# Mus musculus E3 ubiquitin-protein ligase TRIM11 (Trim11) [Q99PQ2]

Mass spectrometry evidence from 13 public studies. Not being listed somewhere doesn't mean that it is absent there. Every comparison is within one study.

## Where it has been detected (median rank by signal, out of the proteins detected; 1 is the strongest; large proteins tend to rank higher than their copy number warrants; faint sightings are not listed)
late 1-cell embryo; no. 2000 of 5200 (2 studies, 1900 to 2000)
MII oocytes; no. 2200 of 5200 (2 studies, 2100 to 2300)
1-cell embryo; no. 1600 of 2500 (1 study)
late 2-cell embryo; no. 2800 of 5200 (2 studies, 2700 to 2900)
naive CD4+ T cells; no. 2900 of 4500 (1 study)
round spermatids; no. 3900 of 7000 (1 study)
hepatoma cells; no. 4500 of 8600 (1 study)
podocytes; no. 4500 of 7400 (1 study)
CD8+ T cells; no. 4500 of 6900 (2 studies, 4300 to 4700)

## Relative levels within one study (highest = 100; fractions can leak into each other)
late 1-cell embryo 100, MII oocytes 71, late 2-cell embryo 49, 8-cell embryo 22, down to blastocyst 15

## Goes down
CD8+ T cells from wild-type mice | CD3/CD28 stimulation for 48 h vs not stimulated, Foxk1 knockout | 2.6-fold (n=4)
EpCAM+ colonic epithelial cells sorted from distal colon of C57BL/6 mice | CRM12 C. rodentium-attached cells (6 dpi) vs uninfected | 1.3-fold (n=3)
cultured early preimplantation embryos of mice | cycloheximide (9 h) vs untreated (9 h) | 2.2-fold (n=2)
cultured early preimplantation embryos of mice | cycloheximide (12 h) vs untreated (12 h) | 2.4-fold (n=2)
mouse oocytes and preimplantation embryos | late 2-cell embryo vs late 1-cell embryo | 1.9-fold (n=3)
cultured primary mouse mast cells | IgE and IL-4 vs untreated | 1.8-fold (n=4)
sorted male germ cells from mouse testis | round spermatids vs late diplotene spermatocytes | 1.8-fold (n=3)

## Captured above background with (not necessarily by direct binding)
immunoprecipitates from the cytoplasmic fraction of mouse B16 melanoma cells | anti-EZH2 pull-down vs IgG control | quantified only in EZH2 IP (n=3)
streptavidin pull-downs from mouse embryonic stem cells expressing a p300 proximity-labelling fusion | biotin-labelled p300 proximity pull-down vs no-biotin control | quantified only in Plus biotin (n=6)
streptavidin pull-downs from mouse gastruloids expressing a p300 proximity-labelling fusion | biotin-labelled p300 proximity pull-down vs no-biotin control | 7.4-fold (n=3)